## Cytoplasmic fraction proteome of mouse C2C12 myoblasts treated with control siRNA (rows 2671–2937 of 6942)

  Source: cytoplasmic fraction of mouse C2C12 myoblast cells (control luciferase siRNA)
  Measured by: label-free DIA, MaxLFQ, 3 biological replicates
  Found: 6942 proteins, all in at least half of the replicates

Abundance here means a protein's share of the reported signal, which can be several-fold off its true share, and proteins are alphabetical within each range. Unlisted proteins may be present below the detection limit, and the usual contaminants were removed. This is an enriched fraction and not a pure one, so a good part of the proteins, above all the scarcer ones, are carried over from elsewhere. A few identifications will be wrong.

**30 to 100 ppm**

| gene | protein name | annotated in |
| --- | --- | --- |
| Aaas | Aladin | nucleus and nuclear pore complex |
| Aamp | Angio-associated migratory protein |  |
| Abraxas2 | BRISC complex subunit Abraxas 2 | cytoplasm and nucleus |
| Acad8 | Isobutyryl-CoA dehydrogenase, mitochondrial | mitochondrion |
| Acadsb | Short/branched chain specific acyl-CoA dehydrogenase, mitochondrial | mitochondrion |
| Acot2 | Acyl-coenzyme A thioesterase 2, mitochondrial | mitochondrion |
| Ada | Adenosine deaminase | cell membrane and cell junction |
| Adck1 | AarF domain-containing protein kinase 1 | mitochondrion |
| Ahr | Aryl hydrocarbon receptor | cytoplasm and nucleus |
| Alg8 | Dolichyl pyrophosphate Glc1Man9GlcNAc2 alpha-1,3-glucosyltransferase | endoplasmic reticulum |
| Ap1s1 | AP-1 complex subunit sigma-1A | Golgi and cytoplasmic vesicle membrane |
| Apbb1ip | Amyloid beta A4 precursor protein-binding family B member 1-interacting protein | cell membrane and cell projection |
| Arhgap35 | Rho GTPase-activating protein 35 | cytoplasm and cytoskeleton |
| Arhgef12 | Rho guanine nucleotide exchange factor 12 | cytoplasm and membrane |
| Arl2bp | ADP-ribosylation factor-like protein 2-binding protein | cytoplasm and mitochondrion |
| Armcx3 | Armadillo repeat-containing X-linked protein 3 | mitochondrion and cytoplasm |
| Armt1 | Damage-control phosphatase ARMT1 |  |
| Ascc3 | Activating signal cointegrator 1 complex subunit 3 | nucleus and cytoplasm |
| Atg12 | Ubiquitin-like protein ATG12 | cytoplasm and preautophagosomal structure membrane |
| Aup1 | Lipid droplet-regulating VLDL assembly factor AUP1 | endoplasmic reticulum and lipid droplet |
| B3glct | Beta-1,3-glucosyltransferase | endoplasmic reticulum |
| Bcl2l13 | Bcl-2-like protein 13 | mitochondrion |
| Carmil1 | F-actin-uncapping protein LRRC16A | cytoplasm and cytoskeleton |
| Cd109 | CD109 antigen | cell membrane |
| Cd47 | Leukocyte surface antigen CD47 | cell membrane |
| Cdc123 | Translation initiation factor eIF2 assembly protein | cytoplasm |
| Cdc42bpb | Serine/threonine-protein kinase MRCK beta | cytoplasm and cell membrane |
| Cdk17 | Cyclin-dependent kinase 17 |  |
| Cdk5rap3 | CDK5 regulatory subunit-associated protein 3 | endoplasmic reticulum and cytoplasm |
| Cdv3 | Protein CDV3 | cytoplasm |
| Chchd3 | MICOS complex subunit Mic19 | mitochondrion and cytoplasm |
| Chmp4b | Charged multivesicular body protein 4b | cytoplasm and cytosol |
| Chmp7 | Charged multivesicular body protein 7 | cytoplasm and nucleus |
| Cnpy3 | Protein canopy homolog 3 | endoplasmic reticulum |
| Cnpy4 | Protein canopy homolog 4 | secreted |
| Col1a2 | Collagen alpha-2(I) chain | secreted and extracellular space |
| Cox20 | Cytochrome c oxidase assembly protein COX20, mitochondrial | mitochondrion |
| Crebbp | Histone lysine acetyltransferase CREBBP | cytoplasm and nucleus |
| Crlf3 | Cytokine receptor-like factor 3 | cytoplasm |
| Cstf3 | Cleavage stimulation factor subunit 3 | nucleus |
| Cul7 | Cullin-7 | cytoplasm and cytoskeleton |
| Cwc27 | Spliceosome-associated protein CWC27 homolog | nucleus |
| Cyb5b | Cytochrome b5 type B | mitochondrion |
| Cyth2 | Cytohesin-2 | cell membrane and cytoplasm |
| Dars2 | Aspartate--tRNA ligase, mitochondrial | mitochondrion |
| Dck | Deoxycytidine kinase | nucleus |
| Dcun1d1 | DCN1-like protein 1 | nucleus and cytoplasm |
| Ddx20 | Probable ATP-dependent RNA helicase DDX20 | cytoplasm and nucleus |
| Dhrs7b | Dehydrogenase/reductase SDR family member 7B | endoplasmic reticulum |
| Diaph3 | Protein diaphanous homolog 3 | cytoplasm and nucleus |
| Dnajb12 | DnaJ homolog subfamily B member 12 | endoplasmic reticulum and nucleus |
| Dnajc1 | DnaJ homolog subfamily C member 1 | endoplasmic reticulum and nucleus |
| Dock1 | Dedicator of cytokinesis protein 1 | cytoplasm and membrane |
| Dok1 | Docking protein 1 | cytoplasm and nucleus |
| Dph5 | Diphthine methyl ester synthase |  |
| Dph6 | Diphthine--ammonia ligase |  |
| Elp5 | Elongator complex protein 5 | nucleus and cytoplasm |
| Emc7 | Endoplasmic reticulum membrane protein complex subunit 7 | endoplasmic reticulum |
| Eml2 | Echinoderm microtubule-associated protein-like 2 | cytoplasm and cytoskeleton |
| Ergic3 | Endoplasmic reticulum-Golgi intermediate compartment protein 3 | endoplasmic reticulum and Golgi |
| Eri1 | 3'-5' exoribonuclease 1 | cytoplasm and nucleus |
| Eri3 | ERI1 exoribonuclease 3 |  |
| Exoc7 | Exocyst complex component 7 | cytoplasm and cytosol |
| Exoc8 | Exocyst complex component 8 | cytoplasm and perinuclear region |
| Fdxr | NADPH:adrenodoxin oxidoreductase, mitochondrial | mitochondrion |
| Fndc3b | Fibronectin type III domain-containing protein 3B | membrane |
| Frg1 | Protein FRG1 | nucleus and cajal body |
| Frk | Tyrosine-protein kinase FRK | cytoplasm and nucleus |
| Galnt7 | N-acetylgalactosaminyltransferase 7 | Golgi |
| Gcat | 2-amino-3-ketobutyrate coenzyme A ligase, mitochondrial | mitochondrion and nucleus |
| Gcc2 | GRIP and coiled-coil domain-containing protein 2 | cytoplasm and Golgi |
| Gcdh | Glutaryl-CoA dehydrogenase, mitochondrial | mitochondrion |
| Gchfr | GTP cyclohydrolase 1 feedback regulatory protein | nucleus and cytoplasm |
| Gemin4 | Gem (Nuclear organelle) associated protein 4 |  |
| Gga2 | ADP-ribosylation factor-binding protein GGA2 | Golgi and endosome membrane |
| Gins3 | DNA replication complex GINS protein PSF3 | nucleus and chromosome |
| Gins4 | DNA replication complex GINS protein SLD5 | nucleus and chromosome |
| Glmn | Glomulin |  |
| Gltp | Glycolipid transfer protein | cytoplasm |
| Gm2a | Ganglioside GM2 activator | lysosome |
| Gnl3l | Guanine nucleotide-binding protein-like 3-like protein | nucleus and nucleolus |
| Golga5 | Golgin subfamily A member 5 | Golgi |
| Gtf2b | Transcription initiation factor IIB | nucleus and chromosome |
| Hacd3 | Very-long-chain (3R)-3-hydroxyacyl-CoA dehydratase 3 | endoplasmic reticulum |
| Hells | Lymphocyte-specific helicase | nucleus |
| Hibch | 3-hydroxyisobutyryl-CoA hydrolase, mitochondrial | mitochondrion |
| Hmces | Abasic site processing protein HMCES | chromosome |
| Hook3 | Protein Hook homolog 3 | cytoplasm and cytoskeleton |
| Igfbp5 | Insulin-like growth factor-binding protein 5 | secreted and cytoplasm |
| Irgq | Immunity-related GTPase family Q protein | lysosome and cytoplasmic vesicle |
| Iscu | Iron-sulfur cluster assembly enzyme ISCU | mitochondrion |
| Itgb5 | Integrin beta-5 | cell membrane |
| Jpt2 | Jupiter microtubule associated homolog 2 | cytoplasm and nucleus |
| Kif11 | Kinesin-like protein KIF11 | cytoplasm and cytoskeleton |
| Kifc3 | Kinesin-like protein KIFC3 | cytoplasm and cytoskeleton |
| Klhdc4 | Kelch domain-containing protein 4 |  |
| Lamc1 | Laminin subunit gamma-1 | secreted and extracellular space |
| Lancl1 | Glutathione S-transferase LANCL1 | cytoplasm and cell membrane |
| Lancl2 | LanC-like protein 2 | nucleus and cytoplasm |
| Ldlrap1 | Low density lipoprotein receptor adapter protein 1 | cytoplasm |
| Lgr6 | Leucine-rich repeat-containing G-protein coupled receptor 6 | cell membrane |
| Lonp2 | Lon protease homolog 2, peroxisomal | peroxisome |
| Lpgat1 | Acyl-CoA:lysophosphatidylglycerol acyltransferase 1 | endoplasmic reticulum |
| Ltv1 | Protein LTV1 homolog |  |
| Lyplal1 | Lysophospholipase-like protein 1 | cytoplasm and cytosol |
| Map4k5 | Mitogen-activated protein kinase kinase kinase kinase 5 | cytoplasm |
| Mapk9 | Mitogen-activated protein kinase 9 | cytoplasm and nucleus |
| Matr3 | Matrin-3 | nucleus |
| Mccc2 | Methylcrotonoyl-CoA carboxylase beta chain, mitochondrial | mitochondrion |
| Mettl1 | tRNA (guanine-N(7)-)-methyltransferase | nucleus |
| Mgat2 | Alpha-1,6-mannosyl-glycoprotein 2-beta-N-acetylglucosaminyltransferase | Golgi |
| Mgst2 | Microsomal glutathione S-transferase 2 | endoplasmic reticulum and microsome membrane |
| Micu2 | Calcium uptake protein 2, mitochondrial | mitochondrion |
| Morc2a | ATPase MORC2A | nucleus and cytoplasm |
| Mov10 | Putative helicase MOV-10 | cytoplasm and p-body |
| Mpc2 | Mitochondrial pyruvate carrier 2 | mitochondrion |
| Mrpl10 | Large ribosomal subunit protein uL10m | mitochondrion |
| Mrpl13 | Large ribosomal subunit protein uL13m | mitochondrion |
| Mrpl2 | Large ribosomal subunit protein uL2m | mitochondrion |
| Mrpl24 | Large ribosomal subunit protein uL24m | mitochondrion |
| Mrpl4 | Large ribosomal subunit protein uL4m | mitochondrion |
| Mrps33 | Small ribosomal subunit protein mS33 | mitochondrion |
| Mrps34 | Small ribosomal subunit protein mS34 | mitochondrion |
| Msi2 | RNA-binding protein Musashi homolog 2 | cytoplasm |
| Msrb3 | Methionine-R-sulfoxide reductase B3, mitochondrial | endoplasmic reticulum |
| Mta2 | Metastasis-associated protein MTA2 | nucleus |
| Mtch2 | Mitochondrial carrier homolog 2 | mitochondrion |
| Mtif2 | Translation initiation factor IF-2, mitochondrial | mitochondrion |
| Myo9b | Unconventional myosin-IXb | cytoplasm and cell cortex |
| Nadk | NAD kinase |  |
| Naglu | Alpha-N-acetylglucosaminidase |  |
| Ncapg2 | Condensin-2 complex subunit G2 | nucleus |
| Nck2 | Cytoplasmic protein NCK2 | cytoplasm and endoplasmic reticulum |
| Ndufa11 | NADH dehydrogenase [ubiquinone] 1 alpha subcomplex subunit 11 | mitochondrion |
| Ndufb7 | NADH dehydrogenase [ubiquinone] 1 beta subcomplex subunit 7 | mitochondrion |
| Necap1 | Adaptin ear-binding coat-associated protein 1 | cytoplasmic vesicle and clathrin-coated vesicle membrane |
| Necap2 | Adaptin ear-binding coat-associated protein 2 | cytoplasmic vesicle and clathrin-coated vesicle membrane |
| Nelfb | Negative elongation factor B | nucleus |
| Nfyc | Nuclear transcription factor Y subunit gamma | nucleus |
| Nhsl3 | NHS-like protein 3 |  |
| Nid1 | Nidogen-1 | secreted and extracellular space |
| Nipsnap1 | Protein NipSnap homolog 1 | mitochondrion |
| Nmd3 | 60S ribosomal export protein NMD3 | cytoplasm and nucleus |
| Nmt2 | Glycylpeptide N-tetradecanoyltransferase 2 | cytoplasm and membrane |
| Nosip | Nitric oxide synthase-interacting protein | cytoplasm and nucleus |
| Notch2 | Neurogenic locus notch homolog protein 2 | cell membrane and nucleus |
| Ntan1 | Protein N-terminal asparagine amidohydrolase | cytoplasm |
| Nudt4 | Diphosphoinositol polyphosphate phosphohydrolase 2 | cytoplasm |
| Nufip2 | FMR1-interacting protein NUFIP2 | nucleus and cytoplasm |
| Nup58 | Nucleoporin p58/p45 | nucleus and nuclear pore complex |
| Odr4 | Protein odr-4 homolog | membrane |
| Otulin | Ubiquitin thioesterase otulin | cytoplasm |
| P3h1 | Prolyl 3-hydroxylase 1 | endoplasmic reticulum and secreted |
| Pacsin3 | Protein kinase C and casein kinase II substrate protein 3 | cytoplasm and cell membrane |
| Pbx1 | Pre-B-cell leukemia transcription factor 1 | nucleus |
| Pbxip1 | Pre-B-cell leukemia transcription factor-interacting protein 1 | cytoplasm and cytoskeleton |
| Pcid2 | PCI domain-containing protein 2 | cytoplasm and nucleus |
| Pcyt2 | Ethanolamine-phosphate cytidylyltransferase |  |
| Pde4d | 3',5'-cyclic-AMP phosphodiesterase 4D | cytoplasm and membrane |
| Pdpr | Pyruvate dehydrogenase phosphatase regulatory subunit, mitochondrial | mitochondrion |
| Pdxp | Chronophin | cytoplasm and cytosol |
| Pecr | Peroxisomal trans-2-enoyl-CoA reductase | peroxisome |
| Pelo | Protein pelota homolog | cytoplasm |
| Pes1 | Pescadillo homolog | nucleus and nucleolus |
| Pfdn6 | Prefoldin subunit 6 |  |
| Phf6 | PHD finger protein 6 | nucleus and nucleolus |
| Pi4ka | Phosphatidylinositol 4-kinase alpha | cytoplasm and cell membrane |
| Piezo1 | Piezo-type mechanosensitive ion channel component 1 | endoplasmic reticulum and cell membrane |
| Pigk | GPI-anchor transamidase | endoplasmic reticulum |
| Pik3c3 | Phosphatidylinositol 3-kinase catalytic subunit type 3 | midbody and late endosome |
| Pik3r1 | Phosphatidylinositol 3-kinase regulatory subunit alpha |  |
| Pip4p1 | Type 1 phosphatidylinositol 4,5-bisphosphate 4-phosphatase | late endosome membrane and lysosome |
| Plch1 | 1-phosphatidylinositol 4,5-bisphosphate phosphodiesterase eta-1 | cytoplasm and membrane |
| Plekhg5 | Pleckstrin homology domain-containing family G member 5 | cytoplasm and perinuclear region |
| Plekho2 | Pleckstrin homology domain-containing family O member 2 |  |
| Plin4 | Perilipin-4 | cell membrane and cytoplasm |
| Pold3 | DNA polymerase delta subunit 3 | cytoplasm and nucleus |
| Polr2a | DNA-directed RNA polymerase II subunit RPB1 | nucleus and cytoplasm |
| Polr2e | DNA-directed RNA polymerases I, II, and III subunit RPABC1 | nucleus and nucleolus |
| Ppil1 | Peptidyl-prolyl cis-trans isomerase-like 1 | nucleus |
| Ppox | Protoporphyrinogen oxidase | mitochondrion |
| Ppp1r18 | Phostensin | cytoplasm and cytoskeleton |
| Ppp1r21 | Protein phosphatase 1 regulatory subunit 21 | early endosome |
| Ppp2r5b | Serine/threonine-protein phosphatase 2A 56 kDa regulatory subunit beta isoform | cytoplasm |
| Ppp4r2 | Serine/threonine-protein phosphatase 4 regulatory subunit 2 | cytoplasm and cytoskeleton |
| Ppp4r3b | Serine/threonine-protein phosphatase 4 regulatory subunit 3B | cytoplasm and cytoskeleton |
| Prkci | Protein kinase C iota type | cytoplasm and membrane |
| Prrx2 | Paired mesoderm homeobox protein 2 | nucleus |
| Psen1 | Presenilin-1 | endoplasmic reticulum and Golgi |
| Psmg4 | Proteasome assembly chaperone 4 |  |
| Ptgr3 | Prostaglandin reductase-3 | peroxisome |
| Ptpn9 | Tyrosine-protein phosphatase non-receptor type 9 | cytoplasm |
| Pura | Transcriptional activator protein Pur-alpha | nucleus |
| Qrich1 | Transcriptional regulator QRICH1 | nucleus and cytoplasm |
| Rab12 | Ras-related protein Rab-12 | recycling endosome membrane and lysosome |
| Rars2 | Probable arginine--tRNA ligase, mitochondrial | mitochondrion |
| Rbbp9 | Serine hydrolase RBBP9 |  |
| Rbm17 | Splicing factor 45 | nucleus |
| Rbm26 | RNA-binding protein 26 |  |
| Rfk | Riboflavin kinase | cytoplasm |
| Ripk3 | Receptor-interacting serine/threonine-protein kinase 3 | cytoplasm and cytosol |
| Rlig1 | RNA ligase 1 |  |
| Rnf14 | E3 ubiquitin-protein ligase RNF14 | cytoplasm and nucleus |
| Rnf40 | E3 ubiquitin-protein ligase BRE1B | nucleus |
| Rock1 | Rho-associated protein kinase 1 | cytoplasm and cytoskeleton |
| Rsl1d1 | Ribosomal L1 domain-containing protein 1 | nucleus and nucleolus |
| Rtkn | Rhotekin |  |
| Rufy3 | Protein RUFY3 | cytoplasm and endomembrane system |
| Saal1 | Protein SAAL1 | nucleus |
| Sacs | Sacsin | cytoplasm |
| Sap30bp | SAP30-binding protein | nucleus |
| Sar1b | Small COPII coat GTPase SAR1B | endoplasmic reticulum and Golgi |
| Scarb1 | Scavenger receptor class B member 1 | cell membrane and membrane |
| Scyl1 | N-terminal kinase-like protein | cytoplasm and cytoskeleton |
| Selenot | Thioredoxin reductase-like selenoprotein T | endoplasmic reticulum |
| Septin6 | Septin-6 | cytoplasm and cytoskeleton |
| Sh3bgrl3 | SH3 domain-binding glutamic acid-rich-like protein 3 | cytoplasm and cytosol |
| Shcbp1 | SHC SH2 domain-binding protein 1 | midbody and cytoplasm |
| Sik3 | Serine/threonine-protein kinase SIK3 | cytoplasm |
| Six4 | Homeobox protein SIX4 | nucleus and cytoplasm |
| Skic2 | Superkiller complex protein 2 | nucleus and cytoplasm |
| Slc25a46 | Mitochondrial outer membrane protein SLC25A46 | mitochondrion |
| Slc35a1 | CMP-sialic acid transporter | Golgi |
| Slc9a1 | Sodium/hydrogen exchanger 1 | cell membrane and basolateral cell membrane |
| Smpd2 | Sphingomyelin phosphodiesterase 2 | cell membrane |
| Snf8 | Vacuolar-sorting protein SNF8 | cytoplasm and endosome membrane |
| Snrpa1 | U2 small nuclear ribonucleoprotein A' | nucleus |
| Sorbs3 | Vinexin | cell junction and focal adhesion |
| Srek1 | Splicing regulatory glutamine/lysine-rich protein 1 | nucleus |
| Srsf4 | Serine/arginine-rich splicing factor 4 | nucleus |
| Stx4 | Syntaxin-4 | cell membrane and cell projection |
| Stx8 | Syntaxin-8 | membrane |
| Tacc1 | Transforming acidic coiled-coil-containing protein 1 | cytoplasm and nucleus |
| Tbcc | Tubulin-specific chaperone C | cytoplasm |
| Tbl1x | F-box-like/WD repeat-containing protein TBL1X | nucleus |
| Tbpl1 | TATA box-binding protein-like 1 | cytoplasm and nucleus |
| Them6 | Protein THEM6 | secreted |
| Thg1l | Probable tRNA(His) guanylyltransferase | cytoplasm and mitochondrion |
| Tjap1 | Tight junction-associated protein 1 | Golgi and cell junction |
| Tle3 | Transducin-like enhancer protein 3 | nucleus |
| Tmem161a | Transmembrane protein 161A | membrane |
| Tmem237 | Transmembrane protein 237 | membrane and cell projection |
| Tnfaip2 | Tumor necrosis factor alpha-induced protein 2 |  |
| Tnip1 | TNFAIP3-interacting protein 1 | cytoplasm and nucleus |
| Toe1 | Target of EGR1 protein 1 | nucleus and nucleolus |
| Tor3a | Torsin-3A | cytoplasm and endoplasmic reticulum |
| Trappc6b | Trafficking protein particle complex subunit 6B | Golgi and endoplasmic reticulum |
| Trim56 | E3 ubiquitin-protein ligase TRIM56 | cytoplasm |
| Triobp | TRIO and F-actin-binding protein | nucleus and cytoplasm |
| Trip6 | Thyroid receptor-interacting protein 6 | cytoplasm and cytoskeleton |
| Trmt10a | tRNA methyltransferase 10 homolog A | nucleus and nucleolus |
| Tspan3 | Tetraspanin-3 | membrane |
| Ube2r2 | Ubiquitin-conjugating enzyme E2 R2 |  |
| Ubxn7 | UBX domain-containing protein 7 | nucleus |
| Uchl1 | Ubiquitin carboxyl-terminal hydrolase isozyme L1 | cytoplasm and endoplasmic reticulum |
| Upf2 | Regulator of nonsense transcripts 2 | cytoplasm and perinuclear region |
| Upp1 | Uridine phosphorylase 1 |  |
| Uprt | Uracil phosphoribosyltransferase homolog | cytoplasm and nucleus |
| Vezf1 | Vascular endothelial zinc finger 1 |  |
| Vps53 | Vacuolar protein sorting-associated protein 53 homolog | Golgi and endosome membrane |
| Wdr5 | WD repeat-containing protein 5 | nucleus |
| Wdr70 | WD repeat-containing protein 70 |  |
| Xpo4 | Exportin-4 | cytoplasm and nucleus |
| Ythdf1 | YTH domain-containing family protein 1 | cytoplasm and p-body |
| Zc2hc1a | Zinc finger C2HC domain-containing protein 1A |  |
| Zfyve19 | Abscission/NoCut checkpoint regulator | cytoplasm and cytoskeleton |
| Zng1 | Zinc-regulated GTPase metalloprotein activator 1 | nucleus |